P02761, Major urinary protein, Rattus norvegicus

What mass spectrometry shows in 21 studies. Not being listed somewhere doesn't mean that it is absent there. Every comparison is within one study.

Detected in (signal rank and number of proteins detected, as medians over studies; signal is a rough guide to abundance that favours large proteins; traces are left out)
  urine: rank 1 of 1900 (1 study)
  kidney: rank 6 of 4000 (6 studies, 1 to 56)
  kidney tubules: rank 8 of 5900 (1 study)
  glomerulus: rank 72 of 6200 (1 study)
  primary hepatocytes: rank 230 of 2200 (1 study)
  liver: rank 260 of 2600 (9 studies, middle half 130 to 340)
  testis: rank 560 of 3000 (2 studies, 63 to 1100)
  skeletal muscle: rank 840 of 1700 (1 study)
  heart: rank 1200 of 2100 (5 studies, 840 to 2600)
  heart left ventricle: rank 1600 of 3900 (1 study)
  lung: rank 2700 of 6400 (2 studies, 1100 to 4300)
  spinal cord: rank 4100 of 7100 (1 study)

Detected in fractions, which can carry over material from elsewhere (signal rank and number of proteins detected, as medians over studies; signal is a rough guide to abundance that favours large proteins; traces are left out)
  outer renal cortex, depleted of abundant proteins: rank 19 of 1500 (1 study)
  juxtamedullary renal cortex, depleted of abundant proteins: rank 30 of 1500 (1 study)
  primary hepatocytes, culture medium: rank 27 of 720 (1 study)

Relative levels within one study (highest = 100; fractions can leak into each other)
  kidney 100, liver 31, heart 3, skeletal muscle 3, down to brain 1
  kidney 100, lung 1, testis 1, skeletal muscle 1

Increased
  left ventricular myocardium of adult male Sprague-Dawley rats | 4 h after 13.5 min ischemia-reperfusion vs early time point, without preconditioning | 3.1-fold (n=8)
  lung tissue of rats | 3 h after oleic acid vs before treatment | 4.2-fold (n=3)
  spinal cord of adult Sprague-Dawley rats | cryoapplication spinal cord injury site vs intact (15 h) | 12-fold (n=2)

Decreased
  liver of rats | ZSF1 obese HFpEF vs WKY control | 1.6-fold (n=5)

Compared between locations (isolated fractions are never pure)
  Rattus norvegicus | kidney vs lung | 66-fold higher (n=8, technical repeats)
  Rattus norvegicus | kidney vs liver | 15-fold higher (n=3)
  Rattus norvegicus | tubules vs glomeruli, after ex vivo perifusion | 7.1-fold higher (n=3)
  Rattus norvegicus | liver vs brain | 95-fold higher (n=8, technical repeats)
  Rattus norvegicus | lung vs kidney | 280-fold lower (n=4)
  Rattus norvegicus | leg muscle vs kidney | 670-fold lower (n=4)
  Rattus norvegicus | testis vs liver, both fresh frozen | 3.9-fold lower (n=4)
  Rattus norvegicus | testis vs kidney | 660-fold lower (n=4)